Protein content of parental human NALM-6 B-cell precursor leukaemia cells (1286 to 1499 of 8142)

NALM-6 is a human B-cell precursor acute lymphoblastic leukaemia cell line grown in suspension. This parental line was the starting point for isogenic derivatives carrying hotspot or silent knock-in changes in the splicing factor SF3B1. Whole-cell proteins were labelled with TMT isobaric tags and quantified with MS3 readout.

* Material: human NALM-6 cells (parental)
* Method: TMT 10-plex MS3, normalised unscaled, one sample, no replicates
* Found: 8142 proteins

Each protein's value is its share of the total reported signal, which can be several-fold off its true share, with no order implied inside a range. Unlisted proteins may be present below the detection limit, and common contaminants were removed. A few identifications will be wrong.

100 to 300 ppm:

| symbol | protein id |
| --- | --- |
| ABHD10 | Q9NUJ1 |
| AC010132.3 | GENCDS_ENST00000442788.5 |
| ACAP2 | Q15057 |
| ACOX1 | Q15067 |
| ACSS1 | Q9NUB1 |
| ANKFY1 | Q9P2R3 |
| ANKLE2 | Q86XL3 |
| ANKRD17 | O75179 |
| AP1M1 | Q9BXS5 |
| AP2M1 | Q96CW1 |
| APMAP | Q9HDC9 |
| ARID2 | Q68CP9 |
| ARPC5 | O15511 |
| ATP13A1 | Q9HD20 |
| ATP5PB | P24539 |
| ATP5PO | P48047 |
| BAG6 | P46379 |
| BANF1 | O75531 |
| BICD2 | Q8TD16 |
| BOP1 | Q14137 |
| BRCA1 | P38398 |
| BUB1B | O60566 |
| BYSL | Q13895 |
| C9orf78 | Q9NZ63 |
| CAMK2G | Q13555 |
| CBR1 | P16152 |
| CC2D1A | Q6P1N0 |
| CCDC47 | Q96A33 |
| CD38 | P28907 |
| CD9 | P21926 |
| CDC42BPB | Q9Y5S2 |
| CDC73 | Q6P1J9 |
| CENPE | Q02224 |
| CIP2A | Q8TCG1 |
| CLPB | Q9H078 |
| CLPX | O76031 |
| CMTR1 | Q8N1G2 |
| COPS3 | Q9UNS2 |
| CPNE1 | Q99829 |
| CPS1 | P31327 |
| CPSF7 | Q8N684 |
| CWC22 | Q9HCG8 |
| DAP3 | P51398 |
| DBI | P07108 |
| DCAF1 | Q9Y4B6 |
| DDX10 | Q13206 |
| DDX52 | Q9Y2R4 |
| DHFR | P00374 |
| DHX37 | Q8IY37 |
| DOCK7 | Q96N67 |
| EFHD2 | Q96C19 |
| EFL1 | Q7Z2Z2 |
| EIF2AK2 | P19525 |
| EIF3F | O00303 |
| EIF3K | Q9UBQ5 |
| ELMO1 | Q92556 |
| EMC1 | Q8N766 |
| ERBIN | Q96RT1 |
| EXOC2 | Q96KP1 |
| EXOC4 | Q96A65 |
| EXOC7 | Q9UPT5 |
| FAM107B | Q9H098 |
| FAM192A | GENCDS_ENST00000569266.5 |
| FARSA | Q9Y285 |
| FHOD1 | Q9Y613 |
| FNBP1 | Q96RU3 |
| FTO | Q9C0B1 |
| GIGYF2 | Q6Y7W6 |
| GIT2 | Q14161 |
| GLMN | Q92990 |
| GLO1 | Q04760 |
| GMDS | O60547 |
| GOLGA2 | Q08379 |
| GOLGA4 | Q13439 |
| GPD1L | Q8N335 |
| GPKOW | Q92917 |
| GRB2 | P62993 |
| GRSF1 | Q12849 |
| GSTM2 | P28161 |
| GTF3C4 | Q9UKN8 |
| GTPBP1 | O00178 |
| HERC5 | Q9UII4 |
| HK2 | P52789 |
| HLA-A | P04439 |
| HMGB3 | O15347 |
| HMMR | O75330 |
| HMOX2 | P30519 |
| HTT | P42858 |
| IDH3A | P50213 |
| INPPL1 | O15357 |
| ITPR3 | Q14573 |
| IVD | P26440 |
| KDM2A | Q9Y2K7 |
| KIF22 | Q14807 |
| KIN | O60870 |
| KPNA2 | P52292 |
| KPNA3 | O00505 |
| KRT18 | P05783 |
| KYAT3 | Q6YP21 |
| LARP4B | Q92615 |
| LAS1L | Q9Y4W2 |
| LMAN2 | Q12907 |
| LRRC47 | Q8N1G4 |
| MANF | P55145 |
| MAPKAPK2 | P49137 |
| MAT2B | Q9NZL9 |
| METAP2 | P50579 |
| MLEC | Q14165 |
| MRPS9 | P82933 |
| MSI2 | Q96DH6 |
| NAA25 | Q14CX7 |
| NCAPD3 | P42695 |
| NEK9 | Q8TD19 |
| NELFB | Q8WX92 |
| NEMF | O60524 |
| NGLY1 | Q96IV0 |
| NSFL1C | Q9UNZ2 |
| NT5DC1 | Q5TFE4 |
| NUB1 | Q9Y5A7 |
| NXF1 | Q9UBU9 |
| OAT | P04181 |
| PAK1IP1 | Q9NWT1 |
| PAPSS1 | O43252 |
| PBK | Q96KB5 |
| PCMT1 | P22061 |
| PDPR | Q8NCN5 |
| PHF6 | Q8IWS0 |
| PICALM | Q13492 |
| PMPCA | Q10713 |
| PMPCB | O75439 |
| POLR1B | Q9H9Y6 |
| POLRMT | O00411 |
| POP1 | Q99575 |
| PPIH | O43447 |
| PPP1R10 | Q96QC0 |
| PPP2CB | P62714 |
| PPP3CA | Q08209 |
| PPP3R1 | P63098 |
| PPP6C | O00743 |
| PREX1 | Q8TCU6 |
| PRIM1 | P49642 |
| PRKACA | P17612 |
| PSAP | P07602 |
| PSMB1 | P20618 |
| PSMD14 | O00487 |
| PTCD3 | Q96EY7 |
| PTPN23 | Q9H3S7 |
| RAB18 | Q9NP72 |
| RABGGTA | Q92696 |
| RANBP3 | Q9H6Z4 |
| RAP1A | P62834 |
| RAPGEF6 | Q8TEU7 |
| RAVER1 | Q8IY67 |
| RBM22 | Q9NW64 |
| RBM34 | P42696 |
| RBM8A | Q9Y5S9 |
| RCN2 | Q14257 |
| RELA | Q04206 |
| RFC3 | P40938 |
| RFC5 | P40937 |
| RPL14 | P50914 |
| RPL36A | P83881 |
| RPL37A | P61513 |
| RPS13 | P62277 |
| RPS20 | P60866 |
| RPS28 | P62857 |
| SACM1L | Q9NTJ5 |
| SBDS | Q9Y3A5 |
| SCML2 | Q9UQR0 |
| SERPINH1 | P50454 |
| SF3A2 | Q15428 |
| SFXN1 | Q9H9B4 |
| SLC1A5 | Q15758 |
| SLC4A7 | Q9Y6M7 |
| SMARCA2 | P51531 |
| SMARCB1 | Q12824 |
| SNRPA1 | P09661 |
| SNU13 | P55769 |
| SPATA5 | GENCDS_ENST00000274008.4 |
| SRM | P19623 |
| STAT3 | P40763 |
| STOML2 | Q9UJZ1 |
| STXBP2 | Q15833 |
| THOC3 | Q96J01 |
| THOC5 | Q13769 |
| TNPO3 | Q9Y5L0 |
| TOPBP1 | Q92547 |
| TSG101 | Q99816 |
| TUBGCP2 | Q9BSJ2 |
| TXLNA | P40222 |
| TXNL1 | O43396 |
| UBA3 | Q8TBC4 |
| UBE2L3 | P68036 |
| UBXN1 | Q04323 |
| UCHL5 | Q9Y5K5 |
| USP10 | Q14694 |
| USP36 | Q9P275 |
| USP39 | Q53GS9 |
| USP48 | Q86UV5 |
| UTP15 | Q8TED0 |
| UTP4 | Q969X6 |
| UTP6 | Q9NYH9 |
| VCPIP1 | Q96JH7 |
| VPS4B | O75351 |
| WAS | P42768 |
| WDR43 | Q15061 |
| WDR44 | Q5JSH3 |
| WDR61 | GENCDS_ENST00000558311.5 |
| WNK1 | Q9H4A3 |
| WTAP | Q15007 |
| YTHDC2 | Q9H6S0 |
| ZCCHC8 | Q6NZY4 |
| ZMPSTE24 | O75844 |
| ZW10 | O43264 |